NIF3L1 (NIF3-like protein 1) in Gallus gallus [A0A8V1A000]

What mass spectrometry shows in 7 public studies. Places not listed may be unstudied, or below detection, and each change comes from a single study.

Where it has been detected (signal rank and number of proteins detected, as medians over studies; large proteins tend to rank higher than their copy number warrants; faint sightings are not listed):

- midbrain | #1200 of 5800 (1 study)
- brain | #1400 of 6300 (1 study)
- chondrogenic micromass culture | #1600 of 5900 (1 study)
- liver | #1900 of 5300 (1 study)
- embryonic fibroblasts | #1300 of 2300 (1 study)
- DT40 cells | #2300 of 5100 (2 studies, 1500 to 3100)